Arabidopsis thaliana EMB1865 CRS1 / YhbY (CRM) domain-containing protein [Q9LS51]

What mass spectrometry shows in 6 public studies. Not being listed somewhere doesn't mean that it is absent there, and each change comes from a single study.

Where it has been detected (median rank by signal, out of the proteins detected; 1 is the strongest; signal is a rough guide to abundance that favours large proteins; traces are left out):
• seedling  no. 3400 of 6300 (2 studies, 2400 to 4400)
• whole plant  no. 5000 of 10000 (1 study)

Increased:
• imbibed (48 h) vs after-ripened seeds, monosomal fraction [seeds of Arabidopsis thaliana accession Col-0]: quantified only in Col IM mono (n=3)

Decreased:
• Cvi-0 vs Col-0, imbibed seeds, polysomal fraction [seeds of Arabidopsis thaliana accession Cvi-0 vs seeds of Arabidopsis thaliana accession Col-0]: 3.4-fold (n=3)
• heat acclimation (37 °C, 4.5 h) vs control 22 °C, rof1 rof2 double mutant [rof1 rof2 double mutant Arabidopsis thaliana seedlings]: 1.9-fold (n=3)

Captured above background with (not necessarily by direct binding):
• YFP-RH3 pull-down vs untransformed control, Pst DC3000 hrcC- inoculated [anti-GFP pull-downs from leaves of adult Arabidopsis thaliana plants inoculated with Pseudomonas syringae pv. tomato DC3000 hrcC-]: quantified only in RH3 hrcC- (n=3)